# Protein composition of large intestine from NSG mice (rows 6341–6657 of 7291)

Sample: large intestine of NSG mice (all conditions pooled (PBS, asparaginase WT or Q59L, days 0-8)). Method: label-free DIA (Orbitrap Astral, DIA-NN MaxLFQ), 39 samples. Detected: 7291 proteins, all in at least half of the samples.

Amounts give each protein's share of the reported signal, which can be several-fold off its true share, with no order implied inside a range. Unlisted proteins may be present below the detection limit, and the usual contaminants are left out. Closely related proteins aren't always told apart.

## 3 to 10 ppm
symbol	name
Abca7	ATP-binding cassette sub-family A member 7
Abhd17b	Alpha/beta hydrolase domain-containing protein 17B
Abhd5	1-acylglycerol-3-phosphate O-acyltransferase ABHD5
Abl1	Tyrosine-protein kinase ABL1
Acot1	Acyl-coenzyme A thioesterase 1
Adarb1	Double-stranded RNA-specific editase 1
Ahdc1	Transcription factor Gibbin
Ahsa2	Activator of 90 kDa heat shock protein ATPase homolog 2
Alox15	Polyunsaturated fatty acid lipoxygenase ALOX15
Alpi	Alkaline phosphatase
Ankrd27	Ankyrin repeat domain-containing protein 27
Anln	Anillin
Ano9	Anoctamin-9
Apba1	Amyloid-beta A4 precursor protein-binding family A member 1
Apba3	Amyloid-beta A4 precursor protein-binding family A member 3
Apobec3	DNA dC->dU-editing enzyme APOBEC-3
Arfrp1	ADP-ribosylation factor-related protein 1
Arhgap24	Rho GTPase-activating protein 24
Ark2n	Protein ARK2N
Armcx3	Armadillo repeat-containing X-linked protein 3
Arnt	Aryl hydrocarbon receptor nuclear translocator
Asdurf	Asnsd1 upstream reading frame
Atf7ip	Activating transcription factor 7-interacting protein 1
Atg13	Autophagy-related protein 13
Atg2a	Autophagy-related protein 2 homolog A
Atp13a3	Polyamine-transporting ATPase 13A3
Atp2b3	Calcium-transporting ATPase
Atxn1	Ataxin-1
Aven	Cell death regulator Aven
B4galnt3	Beta-1,4-N-acetylgalactosaminyltransferase 3
B4gat1	Beta-1,4-glucuronyltransferase 1
Bcor	BCL-6 corepressor
Bloc1s6	Biogenesis of lysosome-related organelles complex 1 subunit 6
Bltp3a	Bridge-like lipid transfer protein family member 3A
Bok	Bcl-2-related ovarian killer protein
Brca2	Breast cancer type 2 susceptibility protein homolog
C1ra	Complement C1r-A subcomponent
C8g	Complement component C8 gamma chain
Cachd1	VWFA and cache domain-containing protein 1
Cactin	Splicing factor Cactin
Cadm4	Cell adhesion molecule 4
Ccdc102a	Coiled-coil domain-containing protein 102A
Ccdc117	Coiled-coil domain-containing protein 117
Ccdc88c	Protein Daple
Cd300ld3	CMRF35-like molecule 3
Cdc27	Cell division cycle protein 27 homolog
Cdc34	Ubiquitin-conjugating enzyme E2 R1
Celf2	CUGBP Elav-like family member 2
Chd2	Chromodomain-helicase-DNA-binding protein 2
Clec10a	C-type lectin domain family 10 member A
Cnksr1	Connector enhancer of kinase suppressor of Ras 1
Colec12	Collectin-12
Cpeb2	Cytoplasmic polyadenylation element-binding protein 2
Cpn1	Carboxypeptidase N catalytic chain
Crybg3	Beta/gamma crystallin domain-containing protein 3
Ctsh	Pro-cathepsin H
Cyp2j6	Cytochrome P450 2J6
Dazap1	DAZ-associated protein 1
Dcaf6	DDB1- and CUL4-associated factor 6
Dcun1d2	DCN1-like protein 2
Ddr1	Epithelial discoidin domain-containing receptor 1
Ddx20	Probable ATP-dependent RNA helicase DDX20
Degs1	Sphingolipid delta(4)-desaturase DES1
Dicer1	Endoribonuclease Dicer
Dnajc21	DnaJ homolog subfamily C member 21
Dnmbp	Dynamin-binding protein
Dnph1	5-hydroxymethyl-dUMP N-hydrolase
Dpcd	Protein DPCD
Dph1	2-(3-amino-3-carboxypropyl)histidine synthase subunit 1
Dph2	2-(3-amino-3-carboxypropyl)histidine synthase subunit 2
Dstyk	Dual serine/threonine and tyrosine protein kinase
Edem2	ER degradation-enhancing alpha-mannosidase-like protein 2
Eif1ad	Probable RNA-binding protein EIF1AD
Eif2ak4	eIF-2-alpha kinase GCN2
Ell	RNA polymerase II elongation factor ELL
Emilin2	EMILIN-2
Epha4	Ephrin type-A receptor 4
Epsti1	Epithelial-stromal interaction protein 1
Ercc4	DNA repair endonuclease XPF
Ergic2	Endoplasmic reticulum-Golgi intermediate compartment protein 2
Esf1	ESF1 homolog
Exd2	Exonuclease 3'-5' domain-containing protein 2
Exph5	Exophilin-5
F10	Coagulation factor X
F9	Coagulation factor IX
Fads3	Fatty acid desaturase 3
Fam13a	Protein FAM13A
Fam151b	Protein FAM151B
Fam171a2	Protein FAM171A2
Fam210a	Protein FAM210A
Fas	Tumor necrosis factor receptor superfamily member 6
Fbxo7	F-box only protein 7
Fbxw5	F-box/WD repeat-containing protein 5
Fbxw8	F-box/WD repeat-containing protein 8
Fhip1b	FHF complex subunit HOOK-interacting protein 1B
Fli1	Friend leukemia integration 1 transcription factor
Flywch1	FLYWCH-type zinc finger-containing protein 1
Frs2	Fibroblast growth factor receptor substrate 2
Fzd1	Frizzled-1
Gabarapl1	Gamma-aminobutyric acid receptor-associated protein-like 1
Gas2l1	GAS2-like protein 1
Gemin4	Gem (Nuclear organelle) associated protein 4
Ggps1	Geranylgeranyl pyrophosphate synthase
Ggt6	Glutathione hydrolase 6
Glrx2	Glutaredoxin-2, mitochondrial
Gmip	GEM-interacting protein
Golt1a	Vesicle transport protein GOT1A
Gon4l	GON-4-like protein
Gosr2	Golgi SNAP receptor complex member 2
Gpr39	G-protein coupled receptor 39
Gprin1	G protein-regulated inducer of neurite outgrowth 1
Gramd2b	GRAM domain-containing protein 2B
Grhl2	Grainyhead-like protein 2 homolog
Gtpbp10	GTP-binding protein 10
H1f10	H1.10 linker histone
Heatr5a	HEAT repeat-containing protein 5A
Hebp2	Heme-binding protein 2
Heca	Hdc homolog, cell cycle regulator
Hira	Protein HIRA
Hmox1	Heme oxygenase 1
Hpcal4	Hippocalcin-like protein 4
Hps3	BLOC-2 complex member HPS3
Hps6	BLOC-2 complex member HPS6
Hspb2	Heat shock protein beta-2
Hspbap1	HSPB1-associated protein 1
Ifrd2	Interferon-related developmental regulator 2
Il16	Pro-interleukin-16
Il1r1	Interleukin-1 receptor type 1
Ints2	Integrator complex subunit 2
Ints5	Integrator complex subunit 5
Irx1	Iroquois-class homeodomain protein IRX-1
Isg20	Interferon-stimulated gene 20 kDa protein
Itga4	Integrin alpha-4
Itgal	Integrin alpha-L
Katna1	Katanin p60 ATPase-containing subunit A1
Kbtbd4	Kelch repeat and BTB domain-containing protein 4
Kcnn4	Intermediate conductance calcium-activated potassium channel protein 4
Kdm5b	Lysine-specific demethylase 5B
Kif2c	Kinesin-like protein KIF2C
Kif5c	Kinesin heavy chain isoform 5C
Klhdc4	Kelch domain-containing protein 4
Klkb1	Plasma kallikrein
Kmt2b	Histone-lysine N-methyltransferase 2B
Lama1	Laminin subunit alpha-1
Lancl3	LanC-like protein 3
Lcp2	Lymphocyte cytosolic protein 2
Lgr4	Leucine-rich repeat-containing G-protein coupled receptor 4
Lpin2	Phosphatidate phosphatase LPIN2
Lrrc19	Leucine-rich repeat-containing protein 19
Lrrc8d	Volume-regulated anion channel subunit LRRC8D
Lrrk2	Leucine-rich repeat serine/threonine-protein kinase 2
Lrrn4	Leucine-rich repeat neuronal protein 4
Map4k4	Mitogen-activated protein kinase kinase kinase kinase 4
Mb21d2	Nucleotidyltransferase MB21D2
Mcm3ap	Germinal-center associated nuclear protein
Met	Hepatocyte growth factor receptor
Mgat2	Alpha-1,6-mannosyl-glycoprotein 2-beta-N-acetylglucosaminyltransferase
Mib2	E3 ubiquitin-protein ligase MIB2
Mief1	Mitochondrial dynamics protein MID51
Mknk1	MAP kinase-interacting serine/threonine-protein kinase 1
Mlh1	DNA mismatch repair protein Mlh1
Mmrn1	Multimerin-1
Mpnd	MPN domain-containing protein
N4bp1	NEDD4-binding protein 1
Ncapd3	Condensin-2 complex subunit D3
Nckap1l	Nck-associated protein 1-like
Nek3	Serine/threonine-protein kinase Nek3
Nfrkb	Nuclear factor related to kappa-B-binding protein
Nhsl1	NHS-like protein 1
Nhsl2	NHS-like protein 2
Nkiras2	NF-kappa-B inhibitor-interacting Ras-like protein 2
Nktr	NK-tumor recognition protein
Nop53	Ribosome biogenesis protein NOP53
Nr2c2	Nuclear receptor subfamily 2 group C member 2
Nr2f2	COUP transcription factor 2
Nr3c2	Mineralocorticoid receptor
Nsd2	Histone-lysine N-methyltransferase NSD2
Nudt13	NAD(P)H pyrophosphatase NUDT13, mitochondrial
Obsl1	Obscurin-like protein 1
Odf2	Outer dense fiber protein 2
Oscp1	Protein OSCP1
Otud5	OTU domain-containing protein 5
P4ha2	Prolyl 4-hydroxylase subunit alpha-2
Parp2	Poly [ADP-ribose] polymerase 2
Parvb	Beta-parvin
Patl1	Protein PAT1 homolog 1
Pcbp3	Poly(rC)-binding protein 3
Pde8b	High affinity cAMP-specific and IBMX-insensitive 3',5'-cyclic phosphodiesterase 8B
Pde9a	High affinity cGMP-specific 3',5'-cyclic phosphodiesterase 9A
Pex6	Peroxisomal ATPase PEX6
Pex7	Peroxisomal targeting signal 2 receptor
Pgpep1	Pyroglutamyl-peptidase 1
Phospho2	Pyridoxal phosphate phosphatase PHOSPHO2
Piezo1	Piezo-type mechanosensitive ion channel component 1
Plce1	1-phosphatidylinositol 4,5-bisphosphate phosphodiesterase epsilon-1
Plekho1	Pleckstrin homology domain-containing family O member 1
Plxnb1	Plexin-B1
Pmvk	Phosphomevalonate kinase
Pnpla2	Patatin-like phospholipase domain-containing protein 2
Polr3d	DNA-directed RNA polymerase III subunit RPC4
Pomk	Protein O-mannose kinase
Prkrip1	PRKR-interacting protein 1
Psd	PH and SEC7 domain-containing protein 1
Ptcd1	Pentatricopeptide repeat-containing protein 1, mitochondrial
Ptges3l	Putative protein PTGES3L
Q3U595	Synaptic plasticity regulator PANTS
Q3U6N9	UPF0488 protein C8orf33 homolog
Q8C5K5	Uncharacterized protein CXorf38 homolog
Q922M7	Ashwin
Q9D9H8	Mitochondrial protein C2orf69 homolog
Qpct	Glutaminyl-peptide cyclotransferase
Rab28	Ras-related protein Rab-28
Rbks	Ribokinase
Rcc1l	RCC1-like G exchanging factor-like protein
Reep4	Receptor expression-enhancing protein 4
Rftn1	Raftlin
Rictor	Rapamycin-insensitive companion of mTOR
Rin2	Ras and Rab interactor 2
Riok1	Serine/threonine-protein kinase RIO1
Rmnd1	Required for meiotic nuclear division protein 1 homolog
Rnf220	E3 ubiquitin-protein ligase Rnf220
Rnpc3	RNA-binding region-containing protein 3
Rps6ka4	Ribosomal protein S6 kinase alpha-4
Rrad	GTP-binding protein RAD
Rrp15	RRP15-like protein
Rrp1b	Ribosomal RNA processing protein 1 homolog B
Rrp8	Ribosomal RNA-processing protein 8
Rxrb	Retinoic acid receptor RXR-beta
Scai	Protein SCAI
Scamp2	Secretory carrier-associated membrane protein 2
Scyl3	Protein-associating with the carboxyl-terminal domain of ezrin
Secisbp2l	Selenocysteine insertion sequence-binding protein 2-like
Serinc1	Serine incorporator 1
Setdb1	Histone-lysine N-methyltransferase SETDB1
Sgsh	Heparan N-sulfatase
Sigmar1	Sigma non-opioid intracellular receptor 1
Slc12a6	Solute carrier family 12 member 6
Slc25a19	Mitochondrial thiamine pyrophosphate carrier
Slc25a23	Mitochondrial adenyl nucleotide antiporter SLC25A23
Slc25a25	Mitochondrial adenyl nucleotide antiporter SLC25A25
Slc25a32	Solute carrier family 25 member 32
Slc44a2	Choline transporter-like protein 2
Slc5a7	High affinity choline transporter 1
Slc6a2	Sodium-dependent noradrenaline transporter
Slc6a6	Sodium- and chloride-dependent taurine transporter
Slx9	Ribosome biogenesis protein SLX9 homolog
Smad5	Mothers against decapentaplegic homolog 5
Smarcd3	SWI/SNF-related matrix-associated actin-dependent regulator of chromatin subfamily D member 3
Smc6	Structural maintenance of chromosomes protein 6
Smg7	Nonsense-mediated mRNA decay factor SMG7
Smg9	Nonsense-mediated mRNA decay factor SMG9
Smyd3	Histone-lysine N-methyltransferase SMYD3
Snap91	Clathrin coat assembly protein AP180
Snx14	Sorting nexin-14
Snx16	Sorting nexin-16
Snx30	Sorting nexin-30
Sos2	Son of sevenless homolog 2
Sowahb	Ankyrin repeat domain-containing protein SOWAHB
Spg21	Maspardin
Spout1	28S rRNA (uridine-N(3))-methyltransferase
Srcin1	SRC kinase signaling inhibitor 1
Stk17b	Serine/threonine-protein kinase 17B
Strada	STE20-related kinase adapter protein alpha
Stx2	Syntaxin-2
Suz12	Polycomb protein Suz12
Sv2b	Synaptic vesicle glycoprotein 2B
Swi5	DNA repair protein SWI5 homolog
Sybu	Syntabulin
Syt2	Synaptotagmin-2
Taf11	Transcription initiation factor TFIID subunit 11
Taf5	Transcription initiation factor TFIID subunit 5
Tbck	TBC domain-containing protein kinase-like protein
Tcf20	Transcription factor 20
Tdp1	Tyrosyl-DNA phosphodiesterase 1
Tdp2	Tyrosyl-DNA phosphodiesterase 2
Tfcp2	Alpha-globin transcription factor CP2
Thada	tRNA (32-2'-O)-methyltransferase regulator THADA
Thnsl1	Threonine synthase-like 1
Tia1	Cytotoxic granule associated RNA binding protein TIA1
Tlk1	Serine/threonine-protein kinase tousled-like 1
Tmc5	Transmembrane channel-like protein 5
Tmem104	Transmembrane protein 104
Tmem209	Transmembrane protein 209
Tnfaip8l2	Tumor necrosis factor alpha-induced protein 8-like protein 2
Traf6	TNF receptor-associated factor 6
Tspyl1	Testis-specific Y-encoded-like protein 1
Ttc33	Tetratricopeptide repeat protein 33
Tut1	Speckle targeted PIP5K1A-regulated poly(A) polymerase
Txnrd2	Thioredoxin reductase 2, mitochondrial
Txnrd3	Thioredoxin reductase 3
Ube2f	NEDD8-conjugating enzyme UBE2F
Ugt2b35	UDP-glucuronosyltransferase
Urb1	Nucleolar pre-ribosomal-associated protein 1
Usf2	Upstream stimulatory factor 2
Usp28	Ubiquitin carboxyl-terminal hydrolase 28
Usp48	Ubiquitin carboxyl-terminal hydrolase 48
Utp25	U3 small nucleolar RNA-associated protein 25 homolog
Uxt	Protein UXT
Vcpkmt	Protein N-lysine methyltransferase METTL21D
Vma12	Vacuolar ATPase assembly protein VMA12
Vps54	Vacuolar protein sorting-associated protein 54
Wbp4	WW domain-binding protein 4
Wdr54	WD repeat-containing protein 54
Wdr89	WD repeat-containing protein 89
Xkr4	XK-related protein 4
Yes1	Tyrosine-protein kinase Yes
Zc3h13	Zinc finger CCCH domain-containing protein 13
Zcchc24	Zinc finger CCHC domain-containing protein 24
Zeb2	Zinc finger E-box-binding homeobox 2
Zfp36l1	mRNA decay activator protein ZFP36L1
Zfp871	Zinc finger protein 871
Zfyve21	Zinc finger FYVE domain-containing protein 21
Zgpat	Zinc finger CCCH-type with G patch domain-containing protein
Zmym4	Zinc finger MYM-type protein 4
Znf219	Zinc finger protein 219
Znf22	Zinc finger protein 22
Znf687	Zinc finger protein 687